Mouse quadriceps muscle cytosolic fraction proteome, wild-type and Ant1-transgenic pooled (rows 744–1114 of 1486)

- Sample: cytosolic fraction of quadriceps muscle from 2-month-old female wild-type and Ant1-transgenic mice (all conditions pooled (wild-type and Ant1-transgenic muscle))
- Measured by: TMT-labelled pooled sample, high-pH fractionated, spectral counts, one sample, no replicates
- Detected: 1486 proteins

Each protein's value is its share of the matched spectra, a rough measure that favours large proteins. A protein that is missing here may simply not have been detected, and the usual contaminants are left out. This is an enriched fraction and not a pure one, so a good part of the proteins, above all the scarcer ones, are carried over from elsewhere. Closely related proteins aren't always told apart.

- Dcps  0.021%, known location: cytoplasm and nucleus
- Lypla1  0.021%, known location: cytoplasm and cell membrane
- Txn2  0.021%, known location: mitochondrion
- S100a6  0.021%, known location: nucleus and cytoplasm
- Ehd2  0.021%, known location: cell membrane and membrane
- Smtnl1  0.021%, known location: cytoplasm and myofibril
- Erp44  0.021%, known location: endoplasmic reticulum
- Flna  0.021%, known location: cytoplasm and cell cortex
- Copa  0.021%, known location: cytoplasm and Golgi
- Atl2  0.021%, known location: endoplasmic reticulum
- Fahd2a  0.021%, known location: mitochondrion
- Hsd17b4  0.021%, known location: peroxisome
- Ptpn11  0.021%, known location: cytoplasm
- Col1a1  0.021%, known location: secreted and extracellular space
- Ddah1  0.021%
- S100a9  0.021%, known location: secreted and cytoplasm
- Rps8  0.021%, known location: cytoplasm and membrane
- Speg  0.021%, known location: nucleus
- Ndufa4  0.021%, known location: mitochondrion
- Ndufa2  0.021%, known location: mitochondrion
- Rps6  0.021%, known location: cytoplasm and nucleus
- Rps19  0.021%, known location: cytoplasm and nucleus
- Gpd1l  0.021%, known location: cytoplasm
- Fhod1  0.021%, known location: cytoplasm and cytosol
- Hdhd5  0.021%
- Bpnt1  0.021%
- Nme1  0.021%, known location: cytoplasm and nucleus
- Gfer  0.021%, known location: mitochondrion
- Fundc2  0.021%, known location: mitochondrion and nucleus
- Set  0.021%, known location: cytoplasm and cytosol
- Nudt3  0.021%, known location: cytoplasm and nucleus
- Thbs4  0.021%, known location: endoplasmic reticulum and sarcoplasmic reticulum
- Adrm1  0.021%, known location: cytoplasm and nucleus
- Ndufs3  0.021%, known location: mitochondrion
- Mdp1  0.021%
- Pgls  0.021%, known location: cytoplasm
- Nans  0.021%, known location: cytoplasm
- Ppp6r3  0.021%, known location: cytoplasm and nucleus
- Msrb3  0.021%, known location: endoplasmic reticulum
- Hif1an  0.021%, known location: nucleus and cytoplasm
- Hdhd2  0.021%
- Akr7a2  0.021%, known location: mitochondrion and Golgi
- Cacnb1  0.021%, known location: cell membrane and sarcolemma
- Tgm2  0.021%, known location: cytoplasm and cytosol
- Epdr1  0.018%, known location: lysosome and secreted
- Kyat1  0.018%, known location: cytoplasm and cytosol
- Ranbp1  0.018%
- Tbca  0.018%, known location: cytoplasm and cytoskeleton
- Rps10  0.018%, known location: cytoplasm and nucleus
- Rcsd1  0.018%
- Cdc37  0.018%, known location: cytoplasm
- Gmps  0.018%, known location: cytoplasm and cytosol
- Hint2  0.018%, known location: mitochondrion
- Cdc42  0.018%, known location: cell membrane and midbody
- Dusp3  0.018%, known location: nucleus and cytoplasm
- Ethe1  0.018%, known location: cytoplasm and nucleus
- Nfu1  0.018%, known location: mitochondrion and cytoplasm
- Dctn3  0.018%, known location: cytoplasm and cytoskeleton
- Casq2  0.018%, known location: sarcoplasmic reticulum lumen
- Rps9  0.018%, known location: cytoplasm and nucleus
- Rad23b  0.018%, known location: nucleus and cytoplasm
- Ptpa  0.018%, known location: cytoplasm and nucleus
- Cops7a  0.018%, known location: cytoplasm and nucleus
- Ndufs6  0.018%, known location: mitochondrion
- Ppp1r2  0.018%
- Rmdn1  0.018%, known location: cytoplasm and cytoskeleton
- Sirt5  0.018%, known location: mitochondrion and cytoplasm
- Pdlim5  0.018%, known location: postsynaptic density and presynapse
- Igkc  0.018%
- Lsm2  0.018%, known location: nucleus
- Pea15  0.018%, known location: cytoplasm
- Atp5f1e  0.018%, known location: mitochondrion
- Bcl2l13  0.018%, known location: mitochondrion
- Rhoa  0.018%, known location: cell membrane and cytoplasm
- Bola3  0.018%, known location: mitochondrion
- Clpp  0.018%, known location: mitochondrion
- Rps16  0.018%, known location: cytoplasm and nucleus
- Cox17  0.018%, known location: mitochondrion and cytoplasm
- Psmd7  0.018%
- Mvp  0.018%, known location: cytoplasm and nucleus
- Cmpk2  0.018%, known location: mitochondrion
- Cavin4  0.018%, known location: cytoplasm and myofibril
- Dnajb4  0.018%, known location: cytoplasm and cell membrane
- Rps6ka3  0.018%, known location: nucleus and cytoplasm
- Capzb  0.018%, known location: cytoplasm and cytoskeleton
- Cab39  0.018%, known location: cytoplasm
- Pdp1  0.018%, known location: mitochondrion
- Klhl31  0.018%
- Setd7  0.018%, known location: nucleus and chromosome
- Ak2  0.018%, known location: mitochondrion
- Cul1  0.018%
- Fermt2  0.018%, known location: cytoplasm and cell cortex
- Uggt1  0.018%, known location: endoplasmic reticulum
- Pter  0.018%, known location: cytoplasm and cytosol
- Mapt  0.018%, known location: cytoplasm and cytosol
- Amacr  0.018%, known location: peroxisome and mitochondrion
- Gstm4  0.018%, known location: cytoplasm
- Rab10  0.018%, known location: cytoplasmic vesicle membrane and Golgi
- Eif3i  0.018%, known location: cytoplasm
- Neu2  0.018%, known location: cytoplasm and cytosol
- Smyd2  0.018%, known location: cytoplasm and cytosol
- Ogt  0.018%, known location: cytoplasm and nucleus
- Dhrs11  0.018%, known location: secreted
- Pfdn6  0.018%
- Vbp1  0.018%, known location: cytoplasm and nucleus
- Capza2  0.018%
- Impdh2  0.018%, known location: cytoplasm and nucleus
- Atp1b1  0.018%, known location: cell membrane and apical cell membrane
- Cbr2  0.018%, known location: mitochondrion
- Septin7  0.018%, known location: cytoplasm and chromosome
- Mup6  0.018%, known location: secreted
- Tln2  0.018%, known location: cytoplasm and cell junction
- Hnrnpa3  0.016%, known location: nucleus
- Cpne3  0.016%, known location: nucleus and cytoplasm
- Slc25a12  0.016%, known location: mitochondrion
- Pdk1  0.016%, known location: mitochondrion
- Hectd1  0.016%
- Ppm1g  0.016%, known location: nucleus and membrane
- Cfb  0.016%, known location: secreted and cell surface
- Kpna3  0.016%, known location: cytoplasm and nucleus
- Pfdn2  0.016%, known location: nucleus and cytoplasm
- Chmp4b  0.016%, known location: cytoplasm and cytosol
- Mtco2  0.016%, known location: mitochondrion
- Alad  0.016%, known location: cytoplasm and cytosol
- Ca1  0.016%, known location: cytoplasm
- Pfkl  0.016%, known location: cytoplasm
- Ensa  0.016%, known location: cytoplasm
- Rps7  0.016%, known location: cytoplasm and cytoskeleton
- Rps12  0.016%, known location: nucleus and nucleolus
- Csde1  0.016%, known location: cytoplasm and stress granule
- Pfdn1  0.016%
- Orm1  0.016%, known location: secreted
- Mcam  0.016%, known location: membrane
- Inhca  0.016%, known location: secreted
- Serpinh1  0.016%, known location: endoplasmic reticulum
- Adprh  0.016%
- Phb1  0.016%, known location: mitochondrion and nucleus
- Sord  0.016%, known location: mitochondrion and cell projection
- Dglucy  0.016%, known location: mitochondrion
- Nhlrc2  0.016%, known location: cytoplasm and cytosol
- Ddx1  0.016%, known location: nucleus and cytoplasm
- Clic1  0.016%, known location: nucleus and cytoplasm
- Acaa1a  0.016%, known location: peroxisome
- Camk2g  0.016%, known location: sarcoplasmic reticulum membrane
- Pacsin3  0.016%, known location: cytoplasm and cell membrane
- Serpinb1a  0.016%, known location: secreted and cytoplasm
- Diablo  0.016%, known location: mitochondrion and cytoplasm
- Dnaja4  0.016%, known location: membrane
- Gstz1  0.016%, known location: cytoplasm
- Khk  0.016%
- Rpl5  0.016%, known location: cytoplasm and nucleus
- Bcap31  0.016%, known location: endoplasmic reticulum
- Glrx5  0.016%, known location: mitochondrion
- Ubqln2  0.016%, known location: cytoplasm and nucleus
- Cyb5r3  0.016%, known location: endoplasmic reticulum and mitochondrion
- Arpc2  0.016%, known location: cytoplasm and cytoskeleton
- Mri1  0.016%, known location: cytoplasm and nucleus
- Tnpo1  0.016%, known location: cytoplasm and nucleus
- Mylk  0.016%, known location: cytoplasm and cell projection
- Hnrnpd  0.016%, known location: nucleus and cytoplasm
- Usp4  0.016%, known location: cytoplasm and nucleus
- Myh11  0.016%, known location: melanosome and cytoplasm
- Cpt2  0.016%, known location: mitochondrion
- Pm20d2  0.016%
- Dpysl3  0.016%, known location: cytoplasm and cell projection
- Myl4  0.016%
- Dcun1d2  0.016%, known location: cytoplasm and nucleus
- Lcp1  0.016%, known location: cytoplasm and cytoskeleton
- Serbp1  0.016%, known location: cytoplasm and nucleus
- Tom1  0.016%, known location: cytoplasm and endosome membrane
- Rtn4  0.016%, known location: endoplasmic reticulum and cell membrane
- Itpa  0.014%, known location: cytoplasm
- Acyp1  0.014%
- Rab14  0.014%, known location: recycling endosome and early endosome membrane
- S100a8  0.014%, known location: secreted and cytoplasm
- Tnni3  0.014%
- Cyb5a  0.014%, known location: endoplasmic reticulum and microsome membrane
- Eif3d  0.014%, known location: cytoplasm
- Rps14  0.014%, known location: cytoplasm and nucleus
- Aarsd1  0.014%, known location: cytoplasm
- Tars2  0.014%, known location: mitochondrion
- Arhgdib  0.014%, known location: cytoplasm and cytosol
- Thtpa  0.014%, known location: cytoplasm
- Myot  0.014%, known location: cell membrane and sarcolemma
- Nap1l1  0.014%, known location: nucleus and cytoplasm
- Lancl1  0.014%, known location: cytoplasm and cell membrane
- Arpc5l  0.014%, known location: cytoplasm and cytoskeleton
- Rps11  0.014%, known location: cytoplasm and nucleus
- Sqstm1  0.014%, known location: cytoplasmic vesicle and autophagosome
- Sirt2  0.014%, known location: nucleus and cytoplasm
- UPF0598 protein C8orf82 homolog (Q8VE95)  0.014%
- Dohh  0.014%
- Gmfb  0.014%
- Denr  0.014%, known location: cytoplasm
- Ndufs4  0.014%, known location: mitochondrion
- Ppil1  0.014%, known location: nucleus
- Atox1  0.014%
- Akr1b7  0.014%, known location: cytoplasm
- Jph1  0.014%, known location: cell membrane and endoplasmic reticulum
- Dcaf6  0.014%, known location: nucleus
- Mesd  0.014%, known location: endoplasmic reticulum
- Eif1ax  0.014%, known location: cytoplasm
- Rbbp9  0.014%
- Hnrnpa1  0.014%, known location: nucleus and cytoplasm
- Mat2b  0.014%
- Hook3  0.014%, known location: cytoplasm and cytoskeleton
- Gpt2  0.014%
- Asns  0.014%
- Csnk2a1  0.014%, known location: nucleus
- Nucb1  0.014%, known location: Golgi and cytoplasm
- Ezr  0.014%, known location: apical cell membrane and cell projection
- Eif4a1  0.014%, known location: cytoplasm and perinuclear region
- Copb2  0.014%, known location: cytoplasm and cytosol
- Rps2  0.014%, known location: cytoplasm and nucleus
- Jpt1  0.014%, known location: nucleus and cytoplasm
- Phgdh  0.014%
- Trim28  0.014%, known location: nucleus
- Mlec  0.014%, known location: endoplasmic reticulum
- Bzw2  0.014%, known location: cytoplasm
- Dcaf11  0.014%
- Sugt1  0.014%, known location: cytoplasm and nucleus
- Bcam  0.014%, known location: cell membrane
- Twf2  0.014%, known location: cytoplasm and cytoskeleton
- Cpne1  0.014%, known location: nucleus and cytoplasm
- Flad1  0.014%, known location: cytoplasm
- Serpina6  0.014%, known location: secreted
- Cyb5r1  0.014%, known location: membrane
- Arih1  0.014%, known location: cytoplasm and nucleus
- Hyou1  0.014%, known location: endoplasmic reticulum
- Ncl  0.014%, known location: nucleus and nucleolus
- Rap1gds1  0.014%, known location: cytoplasm and cytosol
- Cryz  0.014%, known location: cytoplasm
- Mapk14  0.014%, known location: cytoplasm and nucleus
- Prkg1  0.012%, known location: cytoplasm
- Prelp  0.012%, known location: secreted and extracellular space
- Khsrp  0.012%, known location: nucleus and cytoplasm
- Slk  0.012%, known location: cytoplasm
- Gnpda1  0.012%, known location: cytoplasm
- C4b  0.012%, known location: secreted and cell surface
- Mapkapk2  0.012%, known location: cytoplasm and nucleus
- Sec13  0.012%, known location: cytoplasmic vesicle and copii-coated vesicle membrane
- Shmt1  0.012%, known location: cytoplasm
- Cfd  0.012%, known location: secreted
- Pkia  0.012%
- Crip1  0.012%
- Eif4ebp1  0.012%, known location: cytoplasm and nucleus
- Acot9  0.012%, known location: mitochondrion
- Uchl1  0.012%, known location: cytoplasm and endoplasmic reticulum
- Dnaja2  0.012%, known location: membrane
- Sh3bgrl  0.012%, known location: cytoplasm and cytosol
- Hrg  0.012%, known location: secreted
- Ate1  0.012%, known location: nucleus and cytoplasm
- Rheb  0.012%, known location: endomembrane system and lysosome
- Rap1b  0.012%, known location: cell membrane and cytoplasm
- Cbx3  0.012%, known location: nucleus
- Actn3  0.012%
- Psme4  0.012%, known location: cytoplasm and cytosol
- Akr1e2  0.012%, known location: cytoplasm
- Prkaca  0.012%, known location: cytoplasm and cell membrane
- Hnrnph1  0.012%, known location: nucleus and nucleoplasm
- Capns1  0.012%, known location: cytoplasm and cell membrane
- Comt  0.012%, known location: cytoplasm and cell membrane
- Sparc  0.012%, known location: secreted and extracellular space
- Erap1  0.012%, known location: endoplasmic reticulum
- Spryd4  0.012%
- Pabpc1  0.012%, known location: cytoplasm and stress granule
- Pura  0.012%, known location: nucleus
- Timm10  0.012%, known location: mitochondrion
- Rps5  0.012%, known location: cytoplasm and nucleus
- Zbtb8os  0.012%
- Ptgr3  0.012%, known location: peroxisome
- Prkaa2  0.012%, known location: cytoplasm and nucleus
- Isoc1  0.012%
- Ppp1r1a  0.012%
- Ppm1a  0.012%, known location: nucleus and cytoplasm
- Cert1  0.012%, known location: cytoplasm and Golgi
- Gss  0.012%
- Dync1li1  0.012%, known location: cytoplasm and chromosome
- Dpp9  0.012%, known location: cytoplasm and cytosol
- Col1a2  0.012%, known location: secreted and extracellular space
- Pfkfb1  0.012%
- Mapk1  0.012%, known location: cytoplasm and cytoskeleton
- Arpc4  0.012%, known location: cytoplasm and cytoskeleton
- Ppp1cb  0.012%, known location: cytoplasm and nucleus
- Nit1  0.012%, known location: mitochondrion and cytoplasm
- Clta  0.012%, known location: cytoplasmic vesicle membrane and membrane
- Adh1  0.012%, known location: cytoplasm
- Tst  0.012%, known location: mitochondrion
- Rab2a  0.012%, known location: endoplasmic reticulum and melanosome
- Eif3e  0.012%, known location: cytoplasm and nucleus
- Gnb2  0.012%, known location: cytoplasm and perinuclear region
- Hdlbp  0.012%, known location: cytoplasm and nucleus
- Eif3h  0.012%, known location: cytoplasm
- Pdap1  0.012%
- Fhl3  0.012%, known location: nucleus and cytoplasm
- Dnph1  0.012%, known location: cytoplasm and nucleus
- Asl  0.012%
- Txndc17  0.012%, known location: cytoplasm
- Ddx39b  0.012%, known location: nucleus and cytoplasm
- Vapa  0.012%, known location: endoplasmic reticulum and cell membrane
- Uchl5  0.012%, known location: cytoplasm and nucleus
- Nt5c  0.012%, known location: cytoplasm
- Pcyt2  0.012%
- Auh  0.012%, known location: mitochondrion
- Tatdn1  0.012%, known location: nucleus
- Dpp7  0.012%, known location: lysosome and cytoplasmic vesicle
- Dysf  0.012%, known location: cell membrane and sarcolemma
- Ndufa9  0.012%, known location: mitochondrion
- Klhl40  0.012%, known location: cytoplasm and myofibril
- Eif3f  0.012%, known location: cytoplasm
- Szrd1  0.012%
- Ube2r2  0.012%
- Ndufa10  0.012%, known location: mitochondrion
- Nenf  0.012%, known location: secreted and extracellular space
- Ubxn1  0.012%, known location: cytoplasm
- Ester hydrolase C11orf54 homolog (Q91V76)  0.012%, known location: nucleus and cytoplasm
- Ipo4  0.012%, known location: cytoplasm and nucleus
- Plcd1  0.012%
- Immt  0.012%, known location: mitochondrion
- Psmd5  0.012%
- Nrdc  0.012%, known location: mitochondrion and cell projection
- Ogfr  0.012%, known location: cytoplasm and nucleus
- Ube2o  0.012%, known location: cytoplasm and nucleus
- Npm1  0.012%, known location: nucleus and nucleolus
- Kpna1  0.012%, known location: cytoplasm and nucleus
- Msra  0.012%, known location: mitochondrion and cytoplasm
- Cutc  0.012%, known location: cytoplasm and nucleus
- Napa  0.012%, known location: cell membrane
- Timm9  0.01%, known location: mitochondrion
- Itgb1bp2  0.01%
- Tceal5  0.01%, known location: nucleus
- Npc2  0.01%, known location: secreted and endoplasmic reticulum
- Slirp  0.01%, known location: mitochondrion and nucleus
- Ndufb8  0.01%, known location: mitochondrion
- Gfm2  0.01%, known location: mitochondrion
- Acp6  0.01%, known location: mitochondrion
- Reep5  0.01%, known location: endoplasmic reticulum and sarcoplasmic reticulum membrane
- Isoc2a  0.01%, known location: cytoplasm and nucleus
- Rps28  0.01%, known location: cytoplasm and cytosol
- Ube2d1  0.01%, known location: cytoplasm
- Ube2d3  0.01%, known location: cell membrane and endosome membrane
- S100a10  0.01%
- Ighg1  0.01%, known location: cell membrane
- Prkcsh  0.01%, known location: endoplasmic reticulum
- Ppp3cb  0.01%, known location: cytoplasm
- Sync  0.01%, known location: cytoplasm and perinuclear region
- Iscu  0.01%, known location: mitochondrion
- Tigar  0.01%, known location: cytoplasm and nucleus
- Abraxas2  0.01%, known location: cytoplasm and nucleus
- Wfs1  0.01%, known location: endoplasmic reticulum and cytoplasmic vesicle
- Pdxp  0.01%, known location: cytoplasm and cytosol
- Mtpn  0.01%, known location: cytoplasm and nucleus
- Fbxo40  0.01%, known location: cytoplasm
- Ctps1  0.01%, known location: cytoplasm and cytosol
- Psme2  0.01%
- Tmem109  0.01%, known location: nucleus and endoplasmic reticulum
- Taco1  0.01%, known location: mitochondrion
- Ttll12  0.01%, known location: cytoplasm and midbody
- Babam1  0.01%, known location: cytoplasm and nucleus
- Rbbp4  0.01%, known location: nucleus and chromosome
- Dusp23  0.01%, known location: cytoplasm and cytosol
- Smtnl2  0.01%
- Nudt9  0.01%, known location: mitochondrion
- Slc12a2  0.01%, known location: basolateral cell membrane
- Eif1  0.01%, known location: cytoplasm
- Dtna  0.01%, known location: cytoplasm and synapse
- Pex19  0.01%, known location: cytoplasm and peroxisome
- Cyc1  0.01%, known location: mitochondrion
- Prpsap1  0.01%
- Cygb  0.01%, known location: cytoplasm and nucleus
- Lactb2  0.01%, known location: mitochondrion